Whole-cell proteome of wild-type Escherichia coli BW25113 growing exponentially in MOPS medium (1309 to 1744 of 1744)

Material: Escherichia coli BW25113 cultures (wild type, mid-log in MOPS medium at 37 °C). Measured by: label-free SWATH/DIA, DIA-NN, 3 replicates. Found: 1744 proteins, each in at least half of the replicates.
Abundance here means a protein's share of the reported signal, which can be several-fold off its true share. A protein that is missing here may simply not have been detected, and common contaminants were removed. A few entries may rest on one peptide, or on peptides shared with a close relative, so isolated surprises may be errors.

| gene name | name | abundance (ppm) |
| --- | --- | --- |
| nanR | HTH-type transcriptional repressor NanR | 42 |
| fadI | 3-ketoacyl-CoA thiolase FadI | 42 |
| ansA | L-asparaginase 1 | 42 |
| hrpA | ATP-dependent RNA helicase HrpA | 42 |
| aspA | Aspartate ammonia-lyase | 42 |
| murI | Glutamate racemase | 42 |
| sapA | Probable ABC transporter periplasmic-binding protein SapA | 42 |
| fimC | Chaperone protein FimC | 42 |
| ldcA | Murein tetrapeptide carboxypeptidase | 42 |
| cca | Multifunctional CCA protein | 42 |
| spoT | Bifunctional (p)ppGpp synthase/hydrolase SpoT | 42 |
| lptM | LPS-assembly lipoprotein LptM | 42 |
| pdhR | Pyruvate dehydrogenase complex repressor | 41 |
| uxuB | D-mannonate oxidoreductase | 41 |
| ftsK | DNA translocase FtsK | 41 |
| insH21/insH1/insH2/… | Transposase InsH for insertion sequence element IS5U | 41 |
| cutC | PF03932 family protein CutC | 41 |
| tdk | Thymidine kinase | 41 |
| rffH | Glucose-1-phosphate thymidylyltransferase 2 | 41 |
| uvrD | DNA helicase II | 41 |
| zinT | Metal-binding protein ZinT | 41 |
| pitA | Low-affinity inorganic phosphate transporter PitA | 41 |
| ynjE | Thiosulfate sulfurtransferase YnjE | 41 |
| puuA | Gamma-glutamylputrescine synthetase PuuA | 41 |
| ynfD | Uncharacterized protein YnfD | 41 |
| hemG | Protoporphyrinogen IX dehydrogenase [quinone] | 41 |
| rlmH | Ribosomal RNA large subunit methyltransferase H | 41 |
| ucpA | Oxidoreductase UcpA | 41 |
| helD | DNA helicase IV | 40 |
| ybjX | Uncharacterized protein YbjX | 40 |
| ruvB | Holliday junction branch migration complex subunit RuvB | 40 |
| potG | Putrescine transport ATP-binding protein PotG | 40 |
| sbmC | DNA gyrase inhibitor | 40 |
| cspD | Cold shock-like protein CspD | 40 |
| grxA | Glutaredoxin 1 | 40 |
| nadR | Trifunctional NAD biosynthesis/regulator protein NadR | 40 |
| pncC | Nicotinamide-nucleotide amidohydrolase PncC | 40 |
| rpoE | ECF RNA polymerase sigma-E factor | 40 |
| cydD | Glutathione/L-cysteine transport system ATP-binding/permease protein CydD | 40 |
| ubiF | 3-demethoxyubiquinol 3-hydroxylase | 39 |
| ruvA | Holliday junction branch migration complex subunit RuvA | 39 |
| sixA | Phosphohistidine phosphatase SixA | 39 |
| nth | Endonuclease III | 39 |
| yhdE | dTTP/UTP pyrophosphatase | 39 |
| lgt | Phosphatidylglycerol--prolipoprotein diacylglyceryl transferase | 39 |
| degS | Serine endoprotease DegS | 39 |
| yfcF | Glutathione S-transferase YfcF | 39 |
| yafJ | Putative glutamine amidotransferase YafJ | 38 |
| tatB | Sec-independent protein translocase protein TatB | 38 |
| rsd | Regulator of sigma D | 38 |
| allE | (S)-ureidoglycine aminohydrolase | 38 |
| ratB | UPF0125 protein RatB | 38 |
| basS | Sensor protein BasS | 38 |
| queD | 6-carboxy-5,6,7,8-tetrahydropterin synthase | 38 |
| mrcA | Penicillin-binding protein 1A | 38 |
| exuR | Exu regulon transcriptional regulator | 38 |
| edd | Phosphogluconate dehydratase | 38 |
| prkB | Probable phosphoribulokinase | 37 |
| ygjR | Uncharacterized oxidoreductase YgjR | 37 |
| spy | Periplasmic chaperone Spy | 37 |
| fadA | 3-ketoacyl-CoA thiolase FadA | 37 |
| mak | Fructokinase | 37 |
| ybjL | Putative transport protein YbjL | 37 |
| lplA | Lipoate-protein ligase A | 37 |
| tdh | L-threonine 3-dehydrogenase | 37 |
| bisC | Biotin sulfoxide reductase | 37 |
| hisP | Histidine/lysine/arginine/ornithine transport ATP-binding protein HisP | 36 |
| yigB | 5-amino-6-(5-phospho-D-ribitylamino)uracil phosphatase YigB | 36 |
| yebO | Uncharacterized protein YebO | 36 |
| zntA | Zinc/cadmium/lead-transporting P-type ATPase | 36 |
| sufC | Probable ATP-dependent transporter SufC | 36 |
| ispE | 4-diphosphocytidyl-2-C-methyl-D-erythritol kinase | 36 |
| ulaR | HTH-type transcriptional regulator UlaR | 36 |
| cyaA | Adenylate cyclase | 36 |
| lasT | Uncharacterized tRNA/rRNA methyltransferase LasT | 35 |
| yacG | DNA gyrase inhibitor YacG | 35 |
| ugpB | sn-glycerol-3-phosphate-binding periplasmic protein UgpB | 35 |
| dctA | Aerobic C4-dicarboxylate transport protein | 35 |
| lrhA | Probable HTH-type transcriptional regulator LrhA | 35 |
| rcsD | Phosphotransferase RcsD | 35 |
| hscB | Co-chaperone protein HscB | 34 |
| glsA1 | Glutaminase 1 | 34 |
| yacC | Uncharacterized protein YacC | 34 |
| emtA | Endo-type membrane-bound lytic murein transglycosylase A | 34 |
| rlmF | Ribosomal RNA large subunit methyltransferase F | 34 |
| modE | DNA-binding transcriptional dual regulator ModE | 34 |
| rsmD | Ribosomal RNA small subunit methyltransferase D | 34 |
| bioF | 8-amino-7-oxononanoate synthase | 34 |
| uxaC | Uronate isomerase | 34 |
| fpr | Flavodoxin/ferredoxin--NADP reductase | 34 |
| dmsD | Tat proofreading chaperone DmsD | 33 |
| ypeA | Acetyltransferase YpeA | 33 |
| yigL | Pyridoxal phosphate phosphatase YigL | 33 |
| lnt | Apolipoprotein N-acyltransferase | 33 |
| matP | Macrodomain Ter protein | 33 |
| csdE | Sulfur acceptor protein CsdE | 33 |
| ybiU | Uncharacterized protein YbiU | 33 |
| mscK | Mechanosensitive channel MscK | 33 |
| lptC | Lipopolysaccharide export system protein LptC | 32 |
| ybaQ | Uncharacterized HTH-type transcriptional regulator YbaQ | 32 |
| nudC | NAD-capped RNA hydrolase NudC | 32 |
| prlF | Antitoxin PrlF | 32 |
| thiL | Thiamine-monophosphate kinase | 32 |
| ybaL | Putative cation/proton antiporter YbaL | 32 |
| cpxA | Sensor histidine kinase CpxA | 32 |
| dgoR | Galactonate operon transcriptional repressor | 32 |
| lpxB | Lipid-A-disaccharide synthase | 32 |
| ugpQ | Glycerophosphodiester phosphodiesterase, cytoplasmic | 32 |
| pncA | Nicotinamidase | 32 |
| yieP | Uncharacterized HTH-type transcriptional regulator YieP | 32 |
| rfaH | Transcription antitermination protein RfaH | 32 |
| ravA | Regulatory ATPase RavA | 31 |
| yafD | UPF0294 protein YafD | 31 |
| cpdA | 3',5'-cyclic adenosine monophosphate phosphodiesterase CpdA | 31 |
| slyX | Protein SlyX | 31 |
| rpoS | RNA polymerase sigma factor RpoS | 31 |
| gltK | Glutamate/aspartate import permease protein GltK | 31 |
| glnE | Bifunctional glutamine synthetase adenylyltransferase/adenylyl-removing enzyme | 31 |
| mqo | Malate:quinone oxidoreductase | 31 |
| yecM | Protein YecM | 31 |
| yjbJ | UPF0337 protein YjbJ | 31 |
| glnL | Sensory histidine kinase/phosphatase NtrB | 31 |
| mdtK | Multidrug resistance protein MdtK | 31 |
| tcdA | tRNA threonylcarbamoyladenosine dehydratase | 30 |
| yfiH | Purine nucleoside phosphorylase YfiH | 30 |
| hexR | HTH-type transcriptional regulator HexR | 30 |
| dacB | D-alanyl-D-alanine carboxypeptidase DacB | 30 |
| treR | HTH-type transcriptional regulator TreR | 30 |
| ibpB | Small heat shock protein IbpB | 30 |
| yahJ | Uncharacterized protein YahJ | 30 |
| mutS | DNA mismatch repair protein MutS | 30 |
| ampC | Beta-lactamase | 30 |
| xseA | Exodeoxyribonuclease 7 large subunit | 30 |
| amiB | N-acetylmuramoyl-L-alanine amidase AmiB | 30 |
| ymgD | Uncharacterized protein YmgD | 30 |
| fic | Probable protein adenylyltransferase Fic | 30 |
| rimJ | [Ribosomal protein uS5]-alanine N-acetyltransferase | 29 |
| rsmF | Ribosomal RNA small subunit methyltransferase F | 29 |
| mlc | DNA-binding transcriptional repressor Mlc | 29 |
| fetA | Probable iron export ATP-binding protein FetA | 29 |
| sbcB | Exodeoxyribonuclease I | 29 |
| pspB | Phage shock protein B | 29 |
| gntR | HTH-type transcriptional regulator GntR | 29 |
| puuD | Gamma-glutamyl-gamma-aminobutyrate hydrolase PuuD | 29 |
| feoB | Fe(2+) transporter FeoB | 29 |
| ycbB | Probable L,D-transpeptidase YcbB | 29 |
| gldA | Glycerol dehydrogenase | 29 |
| ypfJ | Uncharacterized protein YpfJ | 29 |
| chbB | PTS system N,N'-diacetylchitobiose-specific EIIB component | 28 |
| rof | Protein rof | 28 |
| asmA | Protein AsmA | 28 |
| dnaG | DNA primase | 28 |
| mrr | Type IV methyl-directed restriction enzyme EcoKMrr | 28 |
| sseB | Protein SseB | 28 |
| dnaE | DNA polymerase III subunit alpha | 28 |
| cybB | Superoxide oxidase CybB | 28 |
| rsxC | Ion-translocating oxidoreductase complex subunit C | 28 |
| yidB | Uncharacterized protein YidB | 28 |
| lolE | Lipoprotein-releasing system transmembrane protein LolE | 28 |
| lacI | Lactose operon repressor | 28 |
| yiaD | Probable lipoprotein YiaD | 28 |
| tolA | Tol-Pal system protein TolA | 28 |
| nikR | Nickel-responsive regulator | 28 |
| lptF | Lipopolysaccharide export system permease protein LptF | 28 |
| pspE | Thiosulfate sulfurtransferase PspE | 28 |
| yafC | Uncharacterized HTH-type transcriptional regulator YafC | 28 |
| pbpG | D-alanyl-D-alanine endopeptidase | 28 |
| yoaE | UPF0053 inner membrane protein YoaE | 28 |
| arsC | Arsenate reductase | 28 |
| trmH | tRNA (guanosine(18)-2'-O)-methyltransferase | 28 |
| rhlE | ATP-dependent RNA helicase RhlE | 28 |
| bioH | Pimeloyl-[acyl-carrier protein] methyl ester esterase | 27 |
| tamB | Translocation and assembly module subunit TamB | 27 |
| nlpI | Lipoprotein NlpI | 27 |
| yghA | Uncharacterized oxidoreductase YghA | 27 |
| lolC | Lipoprotein-releasing system transmembrane protein LolC | 27 |
| rarA | Replication-associated recombination protein A | 27 |
| hsdS | Type I restriction enzyme EcoKI specificity subunit | 27 |
| rph | Truncated inactive ribonuclease PH | 27 |
| rluF | Dual-specificity RNA pseudouridine synthase RluF | 27 |
| chaB | Putative cation transport regulator ChaB | 27 |
| yibQ | Uncharacterized protein YibQ | 27 |
| apaG | Protein ApaG | 26 |
| yqjG | Glutathionyl-hydroquinone reductase YqjG | 26 |
| rihA | Pyrimidine-specific ribonucleoside hydrolase RihA | 26 |
| psiF | Phosphate starvation-inducible protein PsiF | 26 |
| exbB | Biopolymer transport protein ExbB | 26 |
| macA | Macrolide export protein MacA | 26 |
| rnt | Ribonuclease T | 26 |
| yqhA | UPF0114 protein YqhA | 26 |
| frmB | S-formylglutathione hydrolase FrmB | 26 |
| yniA | Probable ketoamine kinase YniA | 26 |
| bioD2 | ATP-dependent dethiobiotin synthetase BioD 2 | 26 |
| ydhS | Uncharacterized protein YdhS | 26 |
| clsA | Cardiolipin synthase A | 26 |
| rspR | HTH-type transcriptional repressor RspR | 26 |
| pldA | Phospholipase A1 | 26 |
| dsbD | Thiol:disulfide interchange protein DsbD | 25 |
| kbl | 2-amino-3-ketobutyrate coenzyme A ligase | 25 |
| ydcS | Bifunctional polyhydroxybutyrate synthase / ABC transporter periplasmic binding protein | 25 |
| yceM | Putative oxidoreductase YceM | 25 |
| ybjS | Uncharacterized protein YbjS | 25 |
| glpK | Glycerol kinase | 25 |
| rlmA | 23S rRNA (guanine(745)-N(1))-methyltransferase | 25 |
| rmf | Ribosome modulation factor | 25 |
| dcm | DNA-cytosine methyltransferase | 25 |
| yhhA | Uncharacterized protein YhhA | 25 |
| nlpE | Lipoprotein NlpE | 25 |
| yccX | Acylphosphatase | 25 |
| tusA | Sulfur carrier protein TusA | 24 |
| ycaK | Uncharacterized NAD(P)H oxidoreductase YcaK | 24 |
| glpG | Rhomboid protease GlpG | 24 |
| anmK | Anhydro-N-acetylmuramic acid kinase | 24 |
| aas | Bifunctional protein Aas | 24 |
| ispU | Ditrans,polycis-undecaprenyl-diphosphate synthase ((2E,6E)-farnesyl-diphosphate specific) | 24 |
| csrA | Carbon storage regulator | 24 |
| yeiR | Zinc chaperone YeiR | 24 |
| ybbO | Uncharacterized oxidoreductase YbbO | 24 |
| pqiC | Intermembrane transport lipoprotein PqiC | 24 |
| yeaO | Uncharacterized protein YeaO | 24 |
| ilvG | Putative acetolactate synthase isozyme 2 large subunit | 24 |
| mutL | DNA mismatch repair protein MutL | 24 |
| yejF/oppD | Uncharacterized ABC transporter ATP-binding protein YejF | 24 |
| fadL | Long-chain fatty acid transport protein | 24 |
| nanA | N-acetylneuraminate lyase | 24 |
| surE | 5'/3'-nucleotidase SurE | 24 |
| asnC | Regulatory protein AsnC | 24 |
| nuoK | NADH-quinone oxidoreductase subunit K | 24 |
| ycbZ | Putative Lon protease homolog | 24 |
| acrF/acrB | Multidrug export protein AcrF | 23 |
| yjgR | Uncharacterized protein YjgR | 23 |
| epmA | Elongation factor P--(R)-beta-lysine ligase | 23 |
| yggU | UPF0235 protein YggU | 23 |
| galT | Galactose-1-phosphate uridylyltransferase | 23 |
| yqjC | Protein YqjC | 23 |
| gpr | L-glyceraldehyde 3-phosphate reductase | 23 |
| tusC | Protein TusC | 22 |
| nsrR | HTH-type transcriptional repressor NsrR | 22 |
| puuB | Gamma-glutamylputrescine oxidoreductase | 22 |
| agaR | Putative aga operon transcriptional repressor | 22 |
| paeA | Polyamine export protein | 22 |
| yraR | Putative NAD(P)-binding protein YraR | 22 |
| rlmG | Ribosomal RNA large subunit methyltransferase G | 22 |
| epmB | L-lysine 2,3-aminomutase | 22 |
| frlR | Probable fructoselysine utilization operon transcriptional repressor | 22 |
| yrfF | Putative membrane protein IgaA homolog | 22 |
| yhjD | Inner membrane protein YhjD | 22 |
| yfgJ | Uncharacterized protein YfgJ | 22 |
| envC | Murein hydrolase activator EnvC | 22 |
| priA | Replication restart protein PriA | 22 |
| rbsD | D-ribose pyranase | 22 |
| yqjK | Uncharacterized protein YqjK | 22 |
| greB | Transcription elongation factor GreB | 21 |
| amiA | N-acetylmuramoyl-L-alanine amidase AmiA | 21 |
| ydiZ | Uncharacterized protein YdiZ | 21 |
| ubiH | 2-octaprenyl-6-methoxyphenol hydroxylase | 21 |
| ylaC | Inner membrane protein YlaC | 21 |
| sdhE | FAD assembly factor SdhE | 21 |
| pyrE | Orotate phosphoribosyltransferase | 21 |
| waaU | Putative lipopolysaccharide heptosyltransferase 4 | 21 |
| btuR | Corrinoid adenosyltransferase | 21 |
| yciC | UPF0259 membrane protein YciC | 21 |
| tatC | Sec-independent protein translocase protein TatC | 21 |
| bioA | Adenosylmethionine-8-amino-7-oxononanoate aminotransferase | 20 |
| mdoB | Phosphoglycerol transferase I | 20 |
| rbsA | Ribose import ATP-binding protein RbsA | 20 |
| yeaY | Uncharacterized lipoprotein YeaY | 20 |
| dnaQ | DNA polymerase III subunit epsilon | 20 |
| lapB | Lipopolysaccharide assembly protein B | 20 |
| wecG | UDP-N-acetyl-D-mannosaminuronic acid transferase | 20 |
| gcvA | Glycine cleavage system transcriptional activator | 20 |
| letB | Lipophilic envelope-spanning tunnel protein B | 20 |
| mlaE | Intermembrane phospholipid transport system permease protein MlaE | 20 |
| ebgR | HTH-type transcriptional regulator EbgR | 19 |
| alsB | D-allose-binding periplasmic protein | 19 |
| yegH | UPF0053 protein YegH | 19 |
| recR | Recombination protein RecR | 19 |
| glnD | Bifunctional uridylyltransferase/uridylyl-removing enzyme | 19 |
| rbbA | Ribosome-associated ATPase | 19 |
| yiaJ | DNA-binding transcriptional repressor YiaJ | 19 |
| yqgF | Putative pre-16S rRNA nuclease | 19 |
| yejA | Uncharacterized protein YejA | 19 |
| barA | Signal transduction histidine-protein kinase BarA | 19 |
| envZ | Sensor histidine kinase EnvZ | 19 |
| menF | Isochorismate synthase MenF | 19 |
| pldB | Lysophospholipase L2 | 19 |
| nanE | Putative N-acetylmannosamine-6-phosphate 2-epimerase | 19 |
| tusB | Protein TusB | 19 |
| ubiC | Chorismate pyruvate-lyase | 19 |
| tag | DNA-3-methyladenine glycosylase 1 | 18 |
| hypB | Hydrogenase maturation factor HypB | 18 |
| dinJ | Antitoxin DinJ | 18 |
| yfbR | 5'-deoxynucleotidase YfbR | 18 |
| rnhB | Ribonuclease HII | 18 |
| malY | Protein MalY | 18 |
| lamB | Maltoporin | 18 |
| menC | o-succinylbenzoate synthase | 18 |
| yciF | Protein YciF | 18 |
| maa | Maltose O-acetyltransferase | 17 |
| yejM | Inner membrane protein YejM | 17 |
| mglA | Galactose/methyl galactoside import ATP-binding protein MglA | 17 |
| acpT | 4'-phosphopantetheinyl transferase AcpT | 17 |
| ycjF | UPF0283 membrane protein YcjF | 17 |
| folM | Dihydromonapterin reductase | 17 |
| lapA | Lipopolysaccharide assembly protein A | 17 |
| yhbO | Protein/nucleic acid deglycase 2 | 17 |
| nrdD | Anaerobic ribonucleoside-triphosphate reductase | 17 |
| ygeR | Uncharacterized lipoprotein YgeR | 17 |
| yciU | Putative double-stranded DNA mimic protein YciU | 17 |
| nudL | Uncharacterized Nudix hydrolase NudL | 17 |
| mepA | Penicillin-insensitive murein endopeptidase | 17 |
| djlA | Co-chaperone protein DjlA | 16 |
| waaY | Lipopolysaccharide core heptose(II) kinase WaaY | 16 |
| yjjV | Uncharacterized metal-dependent hydrolase YjjV | 16 |
| yjfP | Esterase YjfP | 16 |
| cdh | CDP-diacylglycerol pyrophosphatase | 16 |
| apaH | Bis(5'-nucleosyl)-tetraphosphatase [symmetrical] | 16 |
| yaiW | Uncharacterized protein YaiW | 16 |
| yqaB | Fructose-1-phosphate phosphatase YqaB | 16 |
| fsaA | Fructose-6-phosphate aldolase 1 | 16 |
| sad | Succinate semialdehyde dehydrogenase [NAD(P)+] Sad | 15 |
| yjbD | Uncharacterized protein YjbD | 15 |
| rcsC | Sensor histidine kinase RcsC | 15 |
| pdxA | 4-hydroxythreonine-4-phosphate dehydrogenase | 15 |
| yqjH | NADPH-dependent ferric-chelate reductase | 15 |
| phoQ | Sensor protein PhoQ | 15 |
| rdsA | Ribosomal RNA dihydrouridine synthase | 15 |
| yegS | Lipid kinase YegS | 15 |
| amiC | N-acetylmuramoyl-L-alanine amidase AmiC | 15 |
| birA | Bifunctional ligase/repressor BirA | 14 |
| sdaA | L-serine dehydratase 1 | 14 |
| truA | tRNA pseudouridine synthase A | 14 |
| recJ | Single-stranded-DNA-specific exonuclease RecJ | 14 |
| ftsQ | Cell division protein FtsQ | 14 |
| plsX | Phosphate acyltransferase | 14 |
| yefM | Antitoxin YefM | 14 |
| hspQ | Heat shock protein HspQ | 14 |
| mhpR | DNA-binding transcriptional activator MhpR | 14 |
| holB | DNA polymerase III subunit delta' | 14 |
| hda | DnaA regulatory inactivator Hda | 14 |
| znuC | Zinc import ATP-binding protein ZnuC | 14 |
| yfaZ | Outer membrane protein YfaZ | 13 |
| yohF | Uncharacterized oxidoreductase YohF | 13 |
| uvrC | UvrABC system protein C | 13 |
| ygeA | Broad specificity amino-acid racemase YgeA | 13 |
| rbn | Ribonuclease BN | 13 |
| mltG | Endolytic murein transglycosylase | 13 |
| dxr | 1-deoxy-D-xylulose 5-phosphate reductoisomerase | 13 |
| focA | Formate channel FocA | 13 |
| mglC | Galactose/methyl galactoside import permease protein MglC | 13 |
| yafV | Omega-amidase YafV | 13 |
| fadD | Long-chain-fatty-acid--CoA ligase | 13 |
| yibA | Protein YibA | 13 |
| sufA | Iron-sulfur cluster assembly protein SufA | 13 |
| trhO | tRNA uridine(34) hydroxylase | 12 |
| ampD | 1,6-anhydro-N-acetylmuramyl-L-alanine amidase AmpD | 12 |
| nadK | NAD kinase | 12 |
| rlmD | 23S rRNA (uracil(1939)-C(5))-methyltransferase RlmD | 12 |
| ybgA | Uncharacterized protein YbgA | 12 |
| holD | DNA polymerase III subunit psi | 12 |
| csqR | HTH-type transcriptional repressor CsqR | 12 |
| ybfA | Uncharacterized protein YbfA | 12 |
| fumD | Fumarase D | 12 |
| miaA | tRNA dimethylallyltransferase | 12 |
| yebE | Inner membrane protein YebE | 12 |
| moeB | Molybdopterin-synthase adenylyltransferase | 12 |
| pabB | Aminodeoxychorismate synthase component 1 | 12 |
| garR | 2-hydroxy-3-oxopropionate reductase | 12 |
| ymjA | Uncharacterized protein YmjA | 11 |
| gntT | High-affinity gluconate transporter | 11 |
| macB | Macrolide export ATP-binding/permease protein MacB | 11 |
| deoR | Deoxyribose operon repressor | 11 |
| actP | Cation/acetate symporter ActP | 11 |
| ftsL | Cell division protein FtsL | 11 |
| ydjF | Uncharacterized HTH-type transcriptional regulator YdjF | 11 |
| pxpA | 5-oxoprolinase subunit A | 11 |
| bhsA | Multiple stress resistance protein BhsA | 11 |
| rsxD | Ion-translocating oxidoreductase complex subunit D | 11 |
| plaP | Low-affinity putrescine importer PlaP | 10 |
| ycgN | UPF0260 protein YcgN | 10 |
| yhhW | Quercetin 2,3-dioxygenase | 10 |
| ldcC | Constitutive lysine decarboxylase | 10 |
| ybgC | Acyl-CoA thioester hydrolase YbgC | 10 |
| codB | Cytosine permease | 10 |
| nfi | Endonuclease V | 10 |
| sapF | Putrescine export system ATP-binding protein SapF | 10 |
| ampH | D-alanyl-D-alanine-carboxypeptidase/endopeptidase AmpH | 10 |
| mdtE | Multidrug resistance protein MdtE | 9.9 |
| astC | Succinylornithine transaminase | 9.8 |
| btsR | Transcriptional regulatory protein BtsR | 9.7 |
| tnaA | Tryptophanase | 9.7 |
| glsA2 | Glutaminase 2 | 9.4 |
| yobD | UPF0266 membrane protein YobD | 9.1 |
| cobT | Nicotinate-nucleotide--dimethylbenzimidazole phosphoribosyltransferase | 9 |
| mltB | Membrane-bound lytic murein transglycosylase B | 9 |
| sdaC | Serine transporter SdaC | 9 |
| glrR | Transcriptional regulatory protein GlrR | 8.8 |
| panE | 2-dehydropantoate 2-reductase | 8.8 |
| mngR | Mannosyl-D-glycerate transport/metabolism system repressor MngR | 8.8 |
| mtr | Tryptophan-specific transport protein | 8.7 |
| mcrB | Type IV methyl-directed restriction enzyme EcoKMcrB subunit | 8.4 |
| mobA | Molybdenum cofactor guanylyltransferase | 8.4 |
| holC | DNA polymerase III subunit chi | 8.3 |
| amiD | N-acetylmuramoyl-L-alanine amidase AmiD | 8.3 |
| ubiA | 4-hydroxybenzoate octaprenyltransferase | 8.1 |
| dgt | Deoxyguanosinetriphosphate triphosphohydrolase | 8 |
| rppH | RNA pyrophosphohydrolase | 7.9 |
| cmoM | tRNA 5-carboxymethoxyuridine methyltransferase | 7.8 |
| nadD | Nicotinate-nucleotide adenylyltransferase | 7.7 |
| yiiQ | Uncharacterized protein YiiQ | 7.6 |
| csdA | Cysteine desulfurase CsdA | 7.6 |
| xylB | Xylulose kinase | 7.6 |
| pdeA | Probable cyclic di-GMP phosphodiesterase PdeA | 7.4 |
| phoA | Alkaline phosphatase | 7.3 |
| rimL | Ribosomal-protein-serine acetyltransferase | 7.3 |
| yafK | Putative L,D-transpeptidase YafK | 7.2 |
| ggaR | HTH-type transcriptional regulator GgaR | 7.2 |
| lsrR | Transcriptional regulator LsrR | 7.1 |
| tusE | Sulfurtransferase TusE | 7.1 |
| aroM | Protein AroM | 6.5 |
| thiS | Sulfur carrier protein ThiS | 6.5 |
| dnaT | Replication restart protein DnaT | 6.5 |
| kdpE | KDP operon transcriptional regulatory protein KdpE | 6.4 |
| fadH | 2,4-dienoyl-CoA reductase [(2E)-enoyl-CoA-producing] | 6.4 |
| syd | Protein Syd | 6.1 |
| yedP | Mannosyl-3-phosphoglycerate phosphatase | 6.1 |
| ubiT | Ubiquinone biosynthesis accessory factor UbiT | 5.6 |
| ybhP | Uncharacterized protein YbhP | 5.5 |
| yniB | Uncharacterized protein YniB | 5.2 |
| rihC | Non-specific ribonucleoside hydrolase RihC | 4.7 |
| ftsB | Cell division protein FtsB | 4.4 |
| ugpC | sn-glycerol-3-phosphate import ATP-binding protein UgpC | 3.9 |
| cusR | Transcriptional regulatory protein CusR | 3.9 |
| mdtA | Multidrug resistance protein MdtA | 2.9 |
| arsR | Arsenical resistance operon repressor | 2.1 |
| yheU | UPF0270 protein YheU | 1.8 |